## TCDM_03710 (Nuclear lim interactor-interacting factor) in Trypanosoma cruzi

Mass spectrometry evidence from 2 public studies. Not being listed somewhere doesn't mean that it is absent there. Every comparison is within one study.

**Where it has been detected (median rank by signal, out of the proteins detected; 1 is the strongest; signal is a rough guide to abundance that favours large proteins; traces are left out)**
cultured cells — no. 1500 of 3700 (1 study)

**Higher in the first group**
Trypanosoma cruzi Sylvio X10 amastigotes purified from infected H9-C2 cardiomyocyte cultures vs Trypanosoma cruzi Sylvio X10 epimastigotes from axenic culture; amastigotes vs epimastigotes: 1.6x (n=4)
Trypanosoma cruzi Sylvio X10 cell culture-derived trypomastigotes from infected H9-C2 cardiomyocyte cultures vs Trypanosoma cruzi Sylvio X10 epimastigotes from axenic culture; cell-derived trypomastigotes vs epimastigotes: 1.9x (n=4)